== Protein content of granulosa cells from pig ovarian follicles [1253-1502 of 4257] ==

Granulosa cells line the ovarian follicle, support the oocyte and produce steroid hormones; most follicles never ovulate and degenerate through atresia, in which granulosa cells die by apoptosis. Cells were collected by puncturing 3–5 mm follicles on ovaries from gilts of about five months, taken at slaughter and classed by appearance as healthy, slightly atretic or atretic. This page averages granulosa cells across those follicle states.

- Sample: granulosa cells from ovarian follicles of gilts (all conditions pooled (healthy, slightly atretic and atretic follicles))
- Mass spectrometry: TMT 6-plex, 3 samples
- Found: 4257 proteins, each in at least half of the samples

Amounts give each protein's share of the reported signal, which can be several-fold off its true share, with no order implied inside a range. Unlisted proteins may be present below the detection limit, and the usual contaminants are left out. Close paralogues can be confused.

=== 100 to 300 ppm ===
gene,protein id,protein
AAAS,F1SFR0,Uncharacterized protein
AARS,F1S431,"Alanine--tRNA ligase, cytoplasmic"
ABCB8,I3LMV8,Uncharacterized protein
ACOT6,F1S3J0,Uncharacterized protein
ACP1,P81693,Low molecular weight phosphotyrosine protein phosphatase
ACSF2,F1RT96,Uncharacterized protein
ADAM9,F1RZL4,Uncharacterized protein
ADAR,F1RGM8,Uncharacterized protein
ADK,F1S2G5,Uncharacterized protein
AHCTF1,F1S8P4,Uncharacterized protein
AHNAK,I3L5D5,Uncharacterized protein
ALDH16A1,F1RHZ9,Uncharacterized protein
ANK2,F1S146,Uncharacterized protein
ANP32B,F1SSG6,Uncharacterized protein
API5,F1SHH7,Uncharacterized protein
APOD,F1SQX9,Uncharacterized protein
ARL1,Q52NJ5,ADP-ribosylation factor-like protein 1
ARPC2,F1SS01,Uncharacterized protein
ARPC5,B5APV0,Actin-related protein 2/3 complex subunit 5
ASAH1,F1SES5,Uncharacterized protein
ASNA1,F2Z5J4,
ATP1B1,P05027,Sodium/potassium-transporting ATPase subunit beta-1
ATP2B1,P23220,Plasma membrane calcium-transporting ATPase 1
ATXN2,F1RMZ0,Uncharacterized protein
B3GAT3,I3LK23,Uncharacterized protein
BANF1,F1RU33,Uncharacterized protein
BPHL,F1RWY7,Uncharacterized protein
C5,F1SME1,Complement C5a anaphylatoxin
C8A,F1S788,Uncharacterized protein
CBR4,F1RIX8,Uncharacterized protein
CCDC25,I3LL98,Uncharacterized protein
CCDC88A,F1SQK4,Uncharacterized protein
CCDC9,I3LSP2,Uncharacterized protein
CDH2,F1SAM3,Uncharacterized protein
CDK5RAP3,F1RWH6,Uncharacterized protein
CDK9,C9E1C9,Cyclin-dependent kinase 9
CHID1,F1RZ01,Uncharacterized protein
CHTF18,I3LC39,Uncharacterized protein
CLASP2,I3LQF9,Uncharacterized protein
CLCC1,F1S5Y7,Uncharacterized protein
CLINT1,F1RQF6,Uncharacterized protein
CLPX,F1SJL5,Uncharacterized protein
CNP,F1S0P3,"2,3-cyclic-nucleotide 3-phosphodiesterase"
CNPY2,F1SLY7,Uncharacterized protein
CNPY3,A5GFQ5,Protein canopy homolog 3
COL4A3BP,I3LGX5,"Collagen, type IV, alpha 3 (Goodpasture antigen) binding protein tv2"
COPS3,F1SB16,Uncharacterized protein
COPS4,A7Y521,COP9 signalosome complex subunit 4
CPSF3L,F1RJE8,Integrator complex subunit 11
CRYZL1,A5JUQ8,Crystallin zeta-like 1
CSE1L,I3LPP4,Exportin-2
CTBP2,F1SDN6,Uncharacterized protein
CTR9,F1S6V3,Uncharacterized protein
CUL1,F1SAD7,Uncharacterized protein
CUL4B,F1RUC1,Cullin-4B
DBT,F1S563,Dihydrolipoamide acetyltransferase component of pyruvate dehydrogenase complex
DCAF7,F2Z564,Uncharacterized protein
DCHS1,I3LUS1,Uncharacterized protein
DCPS,Q8MIZ3,m7GpppX diphosphatase
DDT,F1RL38,Uncharacterized protein
DKK3,Q2HWR5,Dickkopf homolog 3
DNAJC13,F1SPE9,Uncharacterized protein
DNAJC2,F1SB54,Uncharacterized protein
DOCK5,F1RJU3,Uncharacterized protein
DSN1,F1S478,Uncharacterized protein
DYNC1LI2,I3LQU0,Uncharacterized protein
ECE1,F1SU04,Uncharacterized protein
EEFSEC,I3LKQ5,Uncharacterized protein
EGLN1,F1RGT2,Uncharacterized protein
EIF2A,F1SJN5,Eukaryotic translation initiation factor 2 subunit 1
EMC8,I3LCI8,Uncharacterized protein
EPS15L1,F1S9W6,Uncharacterized protein
ETF1,F2Z505,Uncharacterized protein
EXT2,F1SHI1,Uncharacterized protein
F1RFC5,F1RFC5,Uncharacterized protein
F1RVS1,F1RVS1,Cap-specific mRNA (nucleoside-2'-O-)-methyltransferase 1
F1RWI5,F1RWI5,Uncharacterized protein
F1S698,F1S698,Uncharacterized protein
F1SK63,F1SK63,Uncharacterized protein
F1SN10,F1SN10,GPI inositol-deacylase
FAM98A,F1S408,Uncharacterized protein
FGFR1OP2,I3LNP7,Uncharacterized protein
FHL1,K7GS06,Uncharacterized protein
FKBP11,F1SPN1,Uncharacterized protein
FOXP1,I3LSV4,Uncharacterized protein
FYCO1,F1SNY8,Uncharacterized protein
GAA,F1RZ82,Uncharacterized protein
GATA6,Q95JA5,Transcription factor GATA-6
GCA,K7GS63,Uncharacterized protein
GLRX5,F1SAR5,Uncharacterized protein
GMFB,F1SFD6,Uncharacterized protein
GNA14,A4L2Z4,Guanine nucleotide-binding protein alpha 14
GNAQ,Q2PKF4,Guanine nucleotide-binding protein G(q) subunit alpha
GOLM1,F1S4I1,Uncharacterized protein
GORASP2,F1S1U5,Uncharacterized protein
GPRASP2,F1RYE7,Uncharacterized protein
GPX8,F1SLM7,Glutathione peroxidase
GTF2B,F2Z5J6,Uncharacterized protein
GUSB,Q4FAT7,Beta-glucuronidase
HARS,F1RGD9,"Histidine--tRNA ligase, cytoplasmic"
HPRT1,Q45FY6,Hypoxanthine-guanine phosphoribosyltransferase
HRG,F1SFI5,Uncharacterized protein
HSPA13,F1SK58,Uncharacterized protein
I3L5N0,I3L5N0,Uncharacterized protein
I3L9F1,I3L9F1,Uncharacterized protein
I3LUE8,I3LUE8,Uncharacterized protein
I3LUQ9,I3LUQ9,Oxysterol-binding protein
IDH3G,F1S297,Isocitrate dehydrogenase
INHBB,P04088,Inhibin beta B chain
INTS10,F1SE47,Uncharacterized protein
K7GLV1,K7GLV1,Complement factor H
K7GM42,K7GM42,Uncharacterized protein
LAS1L,F1RTN1,Uncharacterized protein
LCP1,F1RK02,Uncharacterized protein
LOC100154750,K7GNZ3,Uncharacterized protein
LOC100156518,I3LAX0,Beta-catenin-like protein 1
LOC100511078,F1SKL8,"2-amino-3-ketobutyrate coenzyme A ligase, mitochondrial"
LOC100511406,F1RSB8,Vascular endothelial zinc finger 1
LOC100518497,F1RVM0,ADP-ribose glycohydrolase OARD1
LOC100519344,F1S0G2,Uncharacterized protein
LOC100523015,F1RHF1,TBC1 domain family member 4
LOC100621713,F1SV93,Importin subunit alpha
LOC100624091,I3LAX4,Uncharacterized protein
LOC100628001,F1SV88,Uncharacterized protein
LOC102157663,I3L918,Exportin-2
LOC106504095,F1RMZ8,Vacuolar proton pump subunit B
LOC106507000,F1S1M2,Synaptotagmin-like protein 4
LRRC40,F1S833,Uncharacterized protein
LRWD1,F1RKF3,Uncharacterized protein
LSS,I3L7C2,Uncharacterized protein
LZTFL1,F1SNZ1,Uncharacterized protein
MAGT1,K7GKA5,Uncharacterized protein
MBD3,F1SDI3,Uncharacterized protein
MCM3AP,I3LCF4,Uncharacterized protein
MDN1,F1RY22,Midasin
ME3,F1STS4,Uncharacterized protein
MGEA5,F1S8T6,Protein O-GlcNAcase
MUM1,F1S6R2,"PWWP domain containing 3A, DNA repair factor"
MYZAP,F1RZH1,Uncharacterized protein
NAGA,F1SJP9,Uncharacterized protein
NCBP1,F1ST49,Uncharacterized protein
NCLN,F1S8E9,Nicalin
NDUFA2,F1RGE3,NADH dehydrogenase [ubiquinone] 1 alpha subcomplex subunit 2
NDUFB5,F1SGC6,Uncharacterized protein
NDUFS2,F1S1A8,Uncharacterized protein
NDUFS7,I3LK43,Uncharacterized protein
NKAP,F1RUA7,Uncharacterized protein
NOLC1,F1S8T1,Uncharacterized protein
NPC2,O97763,NPC intracellular cholesterol transporter 2
NPTN,F1SIC5,Uncharacterized protein
NUP62,F1RH59,Uncharacterized protein
OLFML3,F1SBR6,Olfactomedin-like protein 3
OXR1,F1S1E9,Uncharacterized protein
P4HA2,I3L769,Uncharacterized protein
PAFAH1B1,Q9GL51,Platelet-activating factor acetylhydrolase IB subunit alpha
PAK2,F1SQW0,Uncharacterized protein
PARVA,I3L973,Uncharacterized protein
PCID2,F1RN42,Uncharacterized protein
PGAM5,I3LE16,Uncharacterized protein
PHPT1,P59083,14 kDa phosphohistidine phosphatase
POLR2B,I3LGP4,DNA-directed RNA polymerase subunit beta
PPIG,F1S1V5,Uncharacterized protein
PPME1,I3LJT9,Protein phosphatase methylesterase 1
PPP2R5C,F1S9Y5,Uncharacterized protein
PRDX2,P52552,Peroxiredoxin-2
PRDX4,F1SQ01,Uncharacterized protein
PREP,P23687,Prolyl endopeptidase
PRKAA1,Q09136,5'-AMP-activated protein kinase catalytic subunit alpha-1
PRKACA,P36887,cAMP-dependent protein kinase catalytic subunit alpha
PRUNE1,F1SS99,Uncharacterized protein
PSMA3,F1SSL6,Proteasome subunit alpha type
PSMA4,F2Z528,Proteasome subunit alpha type
PSMA5,F2Z5K2,Proteasome subunit alpha type
PSMA7,F1SBA5,Uncharacterized protein
PSMD14,F1RPQ3,Uncharacterized protein
PTPN6,I3LKA3,Tyrosine-protein phosphatase non-receptor type
QKI,Q5W9D5,KH domain-containing RNA-binding protein QKI
RAB13,F1RFW5,Uncharacterized protein
RAB8A,F2Z5I8,Uncharacterized protein
RABGAP1,I3LBD0,Rab GTPase-activating protein 1
RAD23B,F1SP32,Uncharacterized protein
RARRES1,I3LAA0,Uncharacterized protein
RBBP5,F1S359,Uncharacterized protein
RBM15,F1S620,Uncharacterized protein
RBM22,I3LKW5,Uncharacterized protein
RBM6,F1SPQ9,Uncharacterized protein
RCN1,F1SGP8,Uncharacterized protein
RIF1,F1SHX3,Uncharacterized protein
RPL23,P62831,Large ribosomal subunit protein uL14
RPL27,A1XQU5,Large ribosomal subunit protein eL27
RPL35,Q29361,Large ribosomal subunit protein uL29
RPL36A,P83884,Large ribosomal subunit protein eL42
RPS19,Q29308,Small ribosomal subunit protein eS19
RRM1,F1SUZ5,Uncharacterized protein
RRP12,F1S8Y8,Uncharacterized protein
RRP1B,I3L5I1,Uncharacterized protein
SARM1,I3L5V6,NAD(+) hydrolase SARM1
SEC61A2,I3LB49,Uncharacterized protein
SEH1L,I3LR40,Uncharacterized protein
SF1,F1RQR0,Uncharacterized protein
SH3PXD2B,I3LPF8,Uncharacterized protein
SHTN1,F1S4S1,Uncharacterized protein
SIRT1,F1SUJ0,Uncharacterized protein
SLC25A12,F1S086,Uncharacterized protein
SNX32,F1RU17,Sorting nexin
SP1,F1SFQ7,Uncharacterized protein
SPCS3,F2Z5C8,Uncharacterized protein
SPR,F1SLF0,Uncharacterized protein
SRBD1,F1S5K6,Uncharacterized protein
SRC,K7GM45,Tyrosine-protein kinase
SRPRA,F1S754,Signal recognition particle receptor subunit alpha
SRSF2,Q06A98,Serine/arginine-rich splicing factor 2
SRSF4,Q06A99,
SUCLG1,O19069,"Succinate--CoA ligase [ADP/GDP-forming] subunit alpha, mitochondrial"
TAF15,F1S187,Uncharacterized protein
TCEB1,F2Z545,Uncharacterized protein
TGFBI,O11780,Transforming growth factor-beta-induced protein ig-h3
THOC3,F1S386,Uncharacterized protein
TIMM9,F1SSK4,Uncharacterized protein
TMEM205,F1SA12,Uncharacterized protein
TMLHE,F1RZS1,Uncharacterized protein
TPM1,P42639,Tropomyosin alpha-1 chain
TUSC3,I3LS83,Uncharacterized protein
TXNRD2,F1RHN4,Uncharacterized protein
UBQLN4,F1RLP9,Uncharacterized protein
UBR4,F1SUQ5,Ubiquitin protein ligase E3 component n-recognin 4
UFL1,F1RY04,Uncharacterized protein
UQCRQ,F1RI18,Uncharacterized protein
USP47,F1S6W7,Uncharacterized protein
VPS28,K7GM88,Uncharacterized protein
VPS4B,F1SMW4,Uncharacterized protein
VRK1,F1SAQ6,Uncharacterized protein
WAPL,F1SEP0,Uncharacterized protein
WDR18,F1S6R5,Uncharacterized protein
WDR5,F1S034,Uncharacterized protein
WDR70,F1SN94,Uncharacterized protein
WDR82,F2Z5U3,Uncharacterized protein
WRNIP1,F1RWX5,Uncharacterized protein
WTAP,F1SB61,Uncharacterized protein
XPO7,I3LJC4,Uncharacterized protein
YME1L1,F1RVK1,Uncharacterized protein
YWHAH,F2Z4Y1,Uncharacterized protein
ZC3H11A,I3LT52,Uncharacterized protein
ZC3H13,F1RK00,Uncharacterized protein
ZMYM4,F1SV66,Uncharacterized protein
ZNF146,I3LFI4,Uncharacterized protein
ZNF148,F1SQ61,Uncharacterized protein
ZNF326,I3LEX9,Uncharacterized protein
ZNF687,F1SSZ8,Uncharacterized protein
ZP3,P42098,Zona pellucida sperm-binding protein 3